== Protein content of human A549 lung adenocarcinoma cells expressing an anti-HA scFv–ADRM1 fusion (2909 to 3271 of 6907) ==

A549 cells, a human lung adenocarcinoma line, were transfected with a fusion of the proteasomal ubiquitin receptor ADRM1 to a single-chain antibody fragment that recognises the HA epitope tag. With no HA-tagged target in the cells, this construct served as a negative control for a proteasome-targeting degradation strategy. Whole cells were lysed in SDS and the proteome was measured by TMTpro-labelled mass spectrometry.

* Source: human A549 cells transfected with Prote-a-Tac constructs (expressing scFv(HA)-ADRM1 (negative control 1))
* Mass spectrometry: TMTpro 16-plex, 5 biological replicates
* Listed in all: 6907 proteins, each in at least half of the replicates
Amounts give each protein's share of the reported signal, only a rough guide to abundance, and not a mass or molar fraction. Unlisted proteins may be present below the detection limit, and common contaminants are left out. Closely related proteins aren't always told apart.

2909. PPP4R2 Serine/threonine-protein phosphatase 4 regulatory subunit 2	68 ppm
2910. PLBD2 Putative phospholipase B-like 2	68 ppm
2911. CYP2S1 Cytochrome P450 2S1	67 ppm
2912. SPATA20 Spermatogenesis-associated protein 20	67 ppm
2913. SLC67A1 Solute carrier family 67 member A1	67 ppm
2914. MAP7D3 MAP7 domain-containing protein 3	67 ppm
2915. MRPS6 Small ribosomal subunit protein bS6m	67 ppm
2916. H2AX Histone H2AX	67 ppm
2917. CWC22 Pre-mRNA-splicing factor CWC22 homolog	67 ppm
2918. YTHDF3 YTH domain-containing family protein 3	67 ppm
2919. ZMYM4 Zinc finger MYM-type protein 4	67 ppm
2920. TRIP4 Activating signal cointegrator 1	67 ppm
2921. ATP5F1E ATP synthase F(1) complex subunit epsilon, mitochondrial	67 ppm
2922. METTL16 RNA N(6)-adenosine-methyltransferase METTL16	67 ppm
2923. SSR3 Translocon-associated protein subunit gamma	67 ppm
2924. NUP43 Nucleoporin Nup43	67 ppm
2925. ARHGAP26 Rho GTPase-activating protein 26	67 ppm
2926. CASK Peripheral plasma membrane protein CASK	67 ppm
2927. DNAJB6 DnaJ homolog subfamily B member 6	67 ppm
2928. NBEA Neurobeachin	67 ppm
2929. TRADD Tumor necrosis factor receptor type 1-associated DEATH domain protein	67 ppm
2930. ATE1 Arginyl-tRNA--protein transferase 1	67 ppm
2931. ALDH6A1 Methylmalonate-semialdehyde/malonate-semialdehyde dehydrogenase [acylating], mitochondrial	67 ppm
2932. SRSF4 Serine/arginine-rich splicing factor 4	67 ppm
2933. MELTF Melanotransferrin	67 ppm
2934. TTK Dual specificity protein kinase TTK	67 ppm
2935. RRAS2 Ras-related protein R-Ras2	67 ppm
2936. PPIG Peptidyl-prolyl cis-trans isomerase G	67 ppm
2937. WAPL Wings apart-like protein homolog	67 ppm
2938. NDRG3 Protein NDRG3	67 ppm
2939. DHRS4 Dehydrogenase/reductase SDR family member 4	67 ppm
2940. B2M Beta-2-microglobulin	67 ppm
2941. CREBBP CREB-binding protein	67 ppm
2942. HMGCL Hydroxymethylglutaryl-CoA lyase, mitochondrial	67 ppm
2943. ATAD1 Outer mitochondrial transmembrane helix translocase	66 ppm
2944. DCDC2 Doublecortin domain-containing protein 2	66 ppm
2945. SLX9 Ribosome biogenesis protein SLX9 homolog	66 ppm
2946. MAPRE3 Microtubule-associated protein RP/EB family member 3	66 ppm
2947. MALT1 Mucosa-associated lymphoid tissue lymphoma translocation protein 1	66 ppm
2948. TCAF1 TRPM8 channel-associated factor 1	66 ppm
2949. DCXR L-xylulose reductase	66 ppm
2950. EXOSC3 Exosome complex component RRP40	66 ppm
2951. SUGP1 SURP and G-patch domain-containing protein 1	66 ppm
2952. PPP2R1B Serine/threonine-protein phosphatase 2A 65 kDa regulatory subunit A beta isoform	66 ppm
2953. SEC61B Protein transport protein Sec61 subunit beta	66 ppm
2954. GINS4 DNA replication complex GINS protein SLD5	66 ppm
2955. RBM45 RNA-binding protein 45	66 ppm
2956. NEPRO Nucleolus and neural progenitor protein	66 ppm
2957. GABPA GA-binding protein alpha chain	66 ppm
2958. HAUS8 HAUS augmin-like complex subunit 8	66 ppm
2959. TMEM33 Transmembrane protein 33	66 ppm
2960. TCIRG1 V-type proton ATPase 116 kDa subunit a 3	66 ppm
2961. ISY1 Pre-mRNA-splicing factor ISY1 homolog	66 ppm
2962. SEC14L2 SEC14-like protein 2	66 ppm
2963. MRPL28 Large ribosomal subunit protein bL28m	66 ppm
2964. SCPEP1 Retinoid-inducible serine carboxypeptidase	66 ppm
2965. ALDH5A1 Succinate-semialdehyde dehydrogenase, mitochondrial	66 ppm
2966. EIF1B Eukaryotic translation initiation factor 1b	66 ppm
2967. PGP Glycerol-3-phosphate phosphatase	66 ppm
2968. GATD3B Putative glutamine amidotransferase-like class 1 domain-containing protein 3B, mitochondrial	66 ppm
2969. TTF2 Transcription termination factor 2	66 ppm
2970. ZFYVE16 Zinc finger FYVE domain-containing protein 16	65 ppm
2971. OAS1 2'-5'-oligoadenylate synthase 1	65 ppm
2972. CHMP7 Charged multivesicular body protein 7	65 ppm
2973. SCML2 Sex comb on midleg-like protein 2	65 ppm
2974. BCL9L B-cell CLL/lymphoma 9-like protein	65 ppm
2975. MIF Macrophage migration inhibitory factor	65 ppm
2976. RIPK2 Receptor-interacting serine/threonine-protein kinase 2	65 ppm
2977. PSMB8 Proteasome subunit beta type-8	65 ppm
2978. POLR1C DNA-directed RNA polymerases I and III subunit RPAC1	65 ppm
2979. ARMT1 Damage-control phosphatase ARMT1	65 ppm
2980. ASPSCR1 Tether containing UBX domain for GLUT4	65 ppm
2981. STX7 Syntaxin-7	65 ppm
2982. TTI1 TELO2-interacting protein 1 homolog	65 ppm
2983. TRIR Telomerase RNA component interacting RNase	65 ppm
2984. AIDA Axin interactor, dorsalization-associated protein	65 ppm
2985. RPS6KB1 Ribosomal protein S6 kinase beta-1	65 ppm
2986. ITPK1 Inositol-tetrakisphosphate 1-kinase	65 ppm
2987. SEPTIN6 Septin-6	65 ppm
2988. SNRPC U1 small nuclear ribonucleoprotein C	65 ppm
2989. TTC19 Tetratricopeptide repeat protein 19, mitochondrial	65 ppm
2990. PTER N-acetyltaurine hydrolase	65 ppm
2991. CDC40 Pre-mRNA-processing factor 17	65 ppm
2992. EPN2 Epsin-2	65 ppm
2993. PLD2 Phospholipase D2	65 ppm
2994. ARL6IP5 PRA1 family protein 3	65 ppm
2995. POLR3E DNA-directed RNA polymerase III subunit RPC5	65 ppm
2996. ARAP1 Arf-GAP with Rho-GAP domain, ANK repeat and PH domain-containing protein 1	65 ppm
2997. PPP6C Serine/threonine-protein phosphatase 6 catalytic subunit	65 ppm
2998. GCSH Glycine cleavage system H protein, mitochondrial	65 ppm
2999. B4GALT1 Beta-1,4-galactosyltransferase 1	65 ppm
3000. BAG5 BAG family molecular chaperone regulator 5	65 ppm
3001. BRCA1 Breast cancer type 1 susceptibility protein	65 ppm
3002. CCDC59 Thyroid transcription factor 1-associated protein 26	65 ppm
3003. GNL1 Guanine nucleotide-binding protein-like 1	65 ppm
3004. MORF4L2 Mortality factor 4-like protein 2	65 ppm
3005. ZNF207 BUB3-interacting and GLEBS motif-containing protein ZNF207	64 ppm
3006. VPS35L VPS35 endosomal protein-sorting factor-like	64 ppm
3007. SLC16A3 Monocarboxylate transporter 4	64 ppm
3008. NUP35 Nucleoporin NUP35	64 ppm
3009. PDLIM7 PDZ and LIM domain protein 7	64 ppm
3010. PSPH Phosphoserine phosphatase	64 ppm
3011. DMAP1 DNA methyltransferase 1-associated protein 1	64 ppm
3012. NR0B1 Nuclear receptor subfamily 0 group B member 1	64 ppm
3013. LCLAT1 Lysocardiolipin acyltransferase 1	64 ppm
3014. NNMT Nicotinamide N-methyltransferase	64 ppm
3015. CASC3 Protein CASC3	64 ppm
3016. INCENP Inner centromere protein	64 ppm
3017. PRRC2B Protein PRRC2B	64 ppm
3018. ENO3 Beta-enolase	64 ppm
3019. STK39 STE20/SPS1-related proline-alanine-rich protein kinase	64 ppm
3020. PTRHD1 Putative peptidyl-tRNA hydrolase PTRHD1	64 ppm
3021. INTS4 Integrator complex subunit 4	64 ppm
3022. PPP1R21 Protein phosphatase 1 regulatory subunit 21	64 ppm
3023. TUBGCP3 Gamma-tubulin complex component 3	64 ppm
3024. UBE2H Ubiquitin-conjugating enzyme E2 H	64 ppm
3025. MED23 Mediator of RNA polymerase II transcription subunit 23	64 ppm
3026. ACSL4 Long-chain-fatty-acid--CoA ligase 4	64 ppm
3027. MPI Mannose-6-phosphate isomerase	64 ppm
3028. FCHO2 F-BAR domain only protein 2	64 ppm
3029. FKBP8 Peptidyl-prolyl cis-trans isomerase FKBP8	64 ppm
3030. VPS11 Vacuolar protein sorting-associated protein 11 homolog	64 ppm
3031. PCCB Propionyl-CoA carboxylase beta chain, mitochondrial	64 ppm
3032. GIPC1 PDZ domain-containing protein GIPC1	64 ppm
3033. PCID2 PCI domain-containing protein 2	64 ppm
3034. RAD23A UV excision repair protein RAD23 homolog A	64 ppm
3035. ECE1 Endothelin-converting enzyme 1	63 ppm
3036. SLC35B2 Adenosine 3'-phospho 5'-phosphosulfate transporter 1	63 ppm
3037. MMAB Corrinoid adenosyltransferase MMAB	63 ppm
3038. BCAR1 Breast cancer anti-estrogen resistance protein 1	63 ppm
3039. GPATCH8 G patch domain-containing protein 8	63 ppm
3040. SELENBP1 Methanethiol oxidase	63 ppm
3041. TAF6L TAF6-like RNA polymerase II p300/CBP-associated factor-associated factor 65 kDa subunit 6L	63 ppm
3042. PLEKHA1 Pleckstrin homology domain-containing family A member 1	63 ppm
3043. SLC39A7 Zinc transporter SLC39A7	63 ppm
3044. MRPS28 Small ribosomal subunit protein bS1m	63 ppm
3045. DDX59 Probable ATP-dependent RNA helicase DDX59	63 ppm
3046. EPB41L5 Band 4.1-like protein 5	63 ppm
3047. HSDL1 Inactive hydroxysteroid dehydrogenase-like protein 1	63 ppm
3048. ATP6V1D V-type proton ATPase subunit D	63 ppm
3049. NT5E 5'-nucleotidase	63 ppm
3050. TXN2 Thioredoxin, mitochondrial	63 ppm
3051. SEC23B Protein transport protein Sec23B	63 ppm
3052. RAB21 Ras-related protein Rab-21	63 ppm
3053. PIBF1 Progesterone-induced-blocking factor 1	63 ppm
3054. NT5DC2 5'-nucleotidase domain-containing protein 2	63 ppm
3055. LEMD2 LEM domain-containing protein 2	63 ppm
3056. L3HYPDH Trans-3-hydroxy-L-proline dehydratase	63 ppm
3057. LAMP2 Lysosome-associated membrane glycoprotein 2	63 ppm
3058. SNX8 Sorting nexin-8	63 ppm
3059. VIPAS39 Spermatogenesis-defective protein 39 homolog	63 ppm
3060. SMARCAD1 SWI/SNF-related matrix-associated actin-dependent regulator of chromatin subfamily A containing DEAD/H box 1	63 ppm
3061. SCLY Selenocysteine lyase	63 ppm
3062. MRPL16 Large ribosomal subunit protein uL16m	63 ppm
3063. FAM98A Protein FAM98A	63 ppm
3064. MRPL21 Large ribosomal subunit protein bL21m	63 ppm
3065. TTC4 Tetratricopeptide repeat protein 4	63 ppm
3066. LNPK Endoplasmic reticulum junction formation protein lunapark	63 ppm
3067. PMS2 Mismatch repair endonuclease PMS2	62 ppm
3068. MTX3 Metaxin-3	62 ppm
3069. RPIA Ribose-5-phosphate isomerase	62 ppm
3070. COX15 Heme A synthase COX15	62 ppm
3071. LIMS1 LIM and senescent cell antigen-like-containing domain protein 1	62 ppm
3072. EIF4E2 Eukaryotic translation initiation factor 4E type 2	62 ppm
3073. TXNDC12 Thioredoxin domain-containing protein 12	62 ppm
3074. ZRANB2 Zinc finger Ran-binding domain-containing protein 2	62 ppm
3075. INTS9 Integrator complex subunit 9	62 ppm
3076. KMT2D Histone-lysine N-methyltransferase 2D	62 ppm
3077. PHAX Phosphorylated adapter RNA export protein	62 ppm
3078. DHFR Dihydrofolate reductase	62 ppm
3079. GOSR1 Golgi SNAP receptor complex member 1	62 ppm
3080. NFU1 NFU1 iron-sulfur cluster scaffold homolog, mitochondrial	62 ppm
3081. CAMSAP1 Calmodulin-regulated spectrin-associated protein 1	62 ppm
3082. PFDN4 Prefoldin subunit 4	62 ppm
3083. EGLN1 Egl nine homolog 1	62 ppm
3084. SNAP23 Synaptosomal-associated protein 23	62 ppm
3085. PRPSAP1 Phosphoribosyl pyrophosphate synthase-associated protein 1	62 ppm
3086. GDAP1 Ganglioside-induced differentiation-associated protein 1	62 ppm
3087. NELFA Negative elongation factor A	62 ppm
3088. GPRIN3 G protein-regulated inducer of neurite outgrowth 3	62 ppm
3089. ANKMY2 Ankyrin repeat and MYND domain-containing protein 2	62 ppm
3090. SCYL1 N-terminal kinase-like protein	62 ppm
3091. ADPGK ADP-dependent glucokinase	62 ppm
3092. EDC3 Enhancer of mRNA-decapping protein 3	62 ppm
3093. NDUFS6 NADH dehydrogenase [ubiquinone] iron-sulfur protein 6, mitochondrial	62 ppm
3094. CMIP C-Maf-inducing protein	62 ppm
3095. MECP2 Methyl-CpG-binding protein 2	62 ppm
3096. AFTPH Aftiphilin	62 ppm
3097. SPATS2 Spermatogenesis-associated serine-rich protein 2	62 ppm
3098. SYNJ2BP Synaptojanin-2-binding protein	62 ppm
3099. WDR55 WD repeat-containing protein 55	62 ppm
3100. PLK1 Serine/threonine-protein kinase PLK1	62 ppm
3101. CNPY3 Protein canopy homolog 3	62 ppm
3102. MRPL23 Large ribosomal subunit protein uL23m	62 ppm
3103. CENPV Centromere protein V	62 ppm
3104. PEF1 Peflin	62 ppm
3105. PLGRKT Plasminogen receptor (KT)	62 ppm
3106. PAWR PRKC apoptosis WT1 regulator protein	62 ppm
3107. CCZ1B Vacuolar fusion protein CCZ1 homolog B	61 ppm
3108. CCNA2 Cyclin-A2	61 ppm
3109. VRK2 Serine/threonine-protein kinase VRK2	61 ppm
3110. GPX4 Phospholipid hydroperoxide glutathione peroxidase GPX4	61 ppm
3111. SNX4 Sorting nexin-4	61 ppm
3112. CHAF1B Chromatin assembly factor 1 subunit B	61 ppm
3113. ATP7A Copper-transporting ATPase 1	61 ppm
3114. VPS16 Vacuolar protein sorting-associated protein 16 homolog	61 ppm
3115. AAR2 Protein AAR2 homolog	61 ppm
3116. WDR70 WD repeat-containing protein 70	61 ppm
3117. FAHD1 Oxaloacetate tautomerase FAHD1, mitochondrial	61 ppm
3118. LDAH Lipid droplet-associated hydrolase	61 ppm
3119. COQ6 Ubiquinone biosynthesis monooxygenase COQ6, mitochondrial	61 ppm
3120. ITPRIP Inositol 1,4,5-trisphosphate receptor-interacting protein	61 ppm
3121. ANAPC5 Anaphase-promoting complex subunit 5	61 ppm
3122. PLEKHG3 Pleckstrin homology domain-containing family G member 3	61 ppm
3123. MTMR1 Phosphatidylinositol-3-phosphate phosphatase MTMR1	61 ppm
3124. RAB12 Ras-related protein Rab-12	61 ppm
3125. TK1 Thymidine kinase, cytosolic	61 ppm
3126. AARS2 Alanine--tRNA ligase, mitochondrial	61 ppm
3127. KIF23 Kinesin-like protein KIF23	61 ppm
3128. PPP1R12C Protein phosphatase 1 regulatory subunit 12C	61 ppm
3129. ZNF280C Zinc finger protein 280C	61 ppm
3130. PRORP Mitochondrial ribonuclease P catalytic subunit	61 ppm
3131. TSC2 Tuberin	61 ppm
3132. PPIL2 RING-type E3 ubiquitin-protein ligase PPIL2	61 ppm
3133. URI1 Unconventional prefoldin RPB5 interactor 1	61 ppm
3134. IGF1R Insulin-like growth factor 1 receptor	61 ppm
3135. RAVER1 Ribonucleoprotein PTB-binding 1	61 ppm
3136. CZIB CXXC motif containing zinc binding protein	61 ppm
3137. CALCOCO2 Calcium-binding and coiled-coil domain-containing protein 2	61 ppm
3138. ANKRD28 Serine/threonine-protein phosphatase 6 regulatory ankyrin repeat subunit A	61 ppm
3139. ECHDC1 Ethylmalonyl-CoA decarboxylase	60 ppm
3140. RAD18 E3 ubiquitin-protein ligase RAD18	60 ppm
3141. STXBP1 Syntaxin-binding protein 1	60 ppm
3142. TMEM209 Transmembrane protein 209	60 ppm
3143. TERF2IP Telomeric repeat-binding factor 2-interacting protein 1	60 ppm
3144. ANTXR1 Anthrax toxin receptor 1	60 ppm
3145. METAP1 Methionine aminopeptidase 1	60 ppm
3146. PGM2L1 Glucose 1,6-bisphosphate synthase	60 ppm
3147. TANC1 Protein TANC1	60 ppm
3148. PDCD4 Programmed cell death protein 4	60 ppm
3149. NELFCD Negative elongation factor C/D	60 ppm
3150. NME3 Nucleoside diphosphate kinase 3	60 ppm
3151. IMPDH1 Inosine-5'-monophosphate dehydrogenase 1	60 ppm
3152. CISD1 CDGSH iron-sulfur domain-containing protein 1	60 ppm
3153. COIL Coilin	60 ppm
3154. ARSL Arylsulfatase L	60 ppm
3155. GNA11 Guanine nucleotide-binding protein subunit alpha-11	60 ppm
3156. CDKN2AIP CDKN2A-interacting protein	60 ppm
3157. MBD2 Methyl-CpG-binding domain protein 2	60 ppm
3158. AKAP8 A-kinase anchor protein 8	60 ppm
3159. NARS2 Asparaginyl-tRNA synthetase	60 ppm
3160. LZTFL1 Leucine zipper transcription factor-like protein 1	60 ppm
3161. RPP30 Ribonuclease P protein subunit p30	60 ppm
3162. PTCD1 Pentatricopeptide repeat-containing protein 1, mitochondrial	60 ppm
3163. MORC2 ATPase MORC2	60 ppm
3164. ACY1 Aminoacylase-1	60 ppm
3165. ABCB7 Iron-sulfur clusters transporter ABCB7, mitochondrial	60 ppm
3166. RABGGTA Geranylgeranyl transferase type-2 subunit alpha	60 ppm
3167. PTRH2 Peptidyl-tRNA hydrolase 2, mitochondrial	60 ppm
3168. ISG20L2 Interferon-stimulated 20 kDa exonuclease-like 2	60 ppm
3169. TCEAL4 Transcription elongation factor A protein-like 4	60 ppm
3170. PUM2 Pumilio homolog 2	60 ppm
3171. KDM3A Lysine-specific demethylase 3A	60 ppm
3172. MAP4K4 Mitogen-activated protein kinase kinase kinase kinase 4	60 ppm
3173. SCRN2 Secernin-2	60 ppm
3174. UPF2 Regulator of nonsense transcripts 2	60 ppm
3175. PNMA2 Paraneoplastic antigen Ma2	60 ppm
3176. UBE2E2 Ubiquitin-conjugating enzyme E2 E2	59 ppm
3177. WWC1 Protein KIBRA	59 ppm
3178. ARHGEF7 Rho guanine nucleotide exchange factor 7	59 ppm
3179. ORC5 Origin recognition complex subunit 5	59 ppm
3180. ANAPC2 Anaphase-promoting complex subunit 2	59 ppm
3181. CEBPB CCAAT/enhancer-binding protein beta	59 ppm
3182. ZC3HC1 Zinc finger C3HC-type protein 1	59 ppm
3183. PEX1 Peroxisomal ATPase PEX1	59 ppm
3184. TERF2 Telomeric repeat-binding factor 2	59 ppm
3185. XRN1 5'-3' exoribonuclease 1	59 ppm
3186. RAB22A Ras-related protein Rab-22A	59 ppm
3187. SSR1 Translocon-associated protein subunit alpha	59 ppm
3188. CRYBG3 Very large A-kinase anchor protein	59 ppm
3189. DNAAF10 Dynein axonemal assembly factor 10	59 ppm
3190. HIF1AN Hypoxia-inducible factor 1-alpha inhibitor	59 ppm
3191. SMG6 Telomerase-binding protein EST1A	59 ppm
3192. NSRP1 Nuclear speckle splicing regulatory protein 1	59 ppm
3193. EIF2B3 Translation initiation factor eIF2B subunit gamma	59 ppm
3194. SEC24B Protein transport protein Sec24B	59 ppm
3195. ABHD10 Palmitoyl-protein thioesterase ABHD10, mitochondrial	59 ppm
3196. REXO4 RNA exonuclease 4	59 ppm
3197. GRK2 Beta-adrenergic receptor kinase 1	59 ppm
3198. POF1B Protein POF1B	59 ppm
3199. LYN Tyrosine-protein kinase Lyn	59 ppm
3200. WDR82 WD repeat-containing protein 82	59 ppm
3201. CASP7 Caspase-7	59 ppm
3202. TCF25 Ribosome quality control complex subunit TCF25	59 ppm
3203. COPS7A COP9 signalosome complex subunit 7a	59 ppm
3204. MRPS30 Large ribosomal subunit protein mL65	59 ppm
3205. COG6 Conserved oligomeric Golgi complex subunit 6	59 ppm
3206. ACYP1 Acylphosphatase-1	59 ppm
3207. ACTR10 Actin-related protein 10	59 ppm
3208. PNPLA6 Patatin-like phospholipase domain-containing protein 6	59 ppm
3209. COA7 Cytochrome c oxidase assembly factor 7	59 ppm
3210. ACSS1 Acetyl-coenzyme A synthetase 2-like, mitochondrial	59 ppm
3211. RNF2 E3 ubiquitin-protein ligase RING2	59 ppm
3212. TJP2 Tight junction protein 2	59 ppm
3213. METTL5 rRNA N(6)-adenosine-methyltransferase METTL5	59 ppm
3214. BTF3L4 Transcription factor BTF3 homolog 4	59 ppm
3215. INTS7 Integrator complex subunit 7	59 ppm
3216. CDK9 Cyclin-dependent kinase 9	59 ppm
3217. ARMC9 LisH domain-containing protein ARMC9	58 ppm
3218. AP3M1 AP-3 complex subunit mu-1	58 ppm
3219. WASL Actin nucleation-promoting factor WASL	58 ppm
3220. DNAJC1 DnaJ homolog subfamily C member 1	58 ppm
3221. TRMT1 tRNA (guanine(26)-N(2))-dimethyltransferase	58 ppm
3222. RPAP1 RNA polymerase II-associated protein 1	58 ppm
3223. NOA1 Nitric oxide-associated protein 1	58 ppm
3224. FGD6 FYVE, RhoGEF and PH domain-containing protein 6	58 ppm
3225. HGH1 Protein HGH1 homolog	58 ppm
3226. MPZL1 Myelin protein zero-like protein 1	58 ppm
3227. GSDMD Gasdermin-D	58 ppm
3228. PIN1 Peptidyl-prolyl cis-trans isomerase NIMA-interacting 1	58 ppm
3229. NOPCHAP1 NOP protein chaperone 1	58 ppm
3230. EED Polycomb protein EED	58 ppm
3231. RELA Transcription factor p65	58 ppm
3232. COQ8B Atypical kinase COQ8B, mitochondrial	58 ppm
3233. STAG1 Cohesin subunit SA-1	58 ppm
3234. DPH5 Diphthine methyl ester synthase	58 ppm
3235. NHSL3 NHS-like protein 3	58 ppm
3236. THG1L Probable tRNA(His) guanylyltransferase	58 ppm
3237. DCTN4 Dynactin subunit 4	58 ppm
3238. GCC1 GRIP and coiled-coil domain-containing protein 1	58 ppm
3239. MOCS3 Adenylyltransferase and sulfurtransferase MOCS3	58 ppm
3240. PHF5A PHD finger-like domain-containing protein 5A	58 ppm
3241. ECD Protein ecdysoneless homolog	58 ppm
3242. NDUFB4 NADH dehydrogenase [ubiquinone] 1 beta subcomplex subunit 4	58 ppm
3243. ZMYM3 Zinc finger MYM-type protein 3	58 ppm
3244. GALNS N-acetylgalactosamine-6-sulfatase	58 ppm
3245. WTAP Pre-mRNA-splicing regulator WTAP	58 ppm
3246. RTN4RL2 Reticulon-4 receptor-like 2	58 ppm
3247. RAB4A Ras-related protein Rab-4A	58 ppm
3248. OSBPL9 Oxysterol-binding protein-related protein 9	58 ppm
3249. NADK2 NAD kinase 2, mitochondrial	58 ppm
3250. IDI1 Isopentenyl-diphosphate Delta-isomerase 1	58 ppm
3251. STX8 Syntaxin-8	58 ppm
3252. MRPS25 Small ribosomal subunit protein mS25	58 ppm
3253. RNPS1 RNA-binding protein with serine-rich domain 1	58 ppm
3254. KIF16B Kinesin-like protein KIF16B	58 ppm
3255. KIN DNA/RNA-binding protein KIN17	58 ppm
3256. PRCC Proline-rich protein PRCC	58 ppm
3257. RBM42 RNA-binding protein 42	58 ppm
3258. UBXN6 UBX domain-containing protein 6	58 ppm
3259. HEATR5B HEAT repeat-containing protein 5B	57 ppm
3260. CFAP20 Cilia- and flagella-associated protein 20	57 ppm
3261. EHMT1 Histone-lysine N-methyltransferase EHMT1	57 ppm
3262. TBC1D8 TBC1 domain family member 8	57 ppm
3263. OCLN Occludin	57 ppm
3264. CCDC43 Coiled-coil domain-containing protein 43	57 ppm
3265. ATOX1 Copper transport protein ATOX1	57 ppm
3266. GINS1 DNA replication complex GINS protein PSF1	57 ppm
3267. TRAPPC3 Trafficking protein particle complex subunit 3	57 ppm
3268. MICALL1 MICAL-like protein 1	57 ppm
3269. RHOG Rho-related GTP-binding protein RhoG	57 ppm
3270. NDUFS4 NADH dehydrogenase [ubiquinone] iron-sulfur protein 4, mitochondrial	57 ppm
3271. UBE4B Ubiquitin conjugation factor E4 B	57 ppm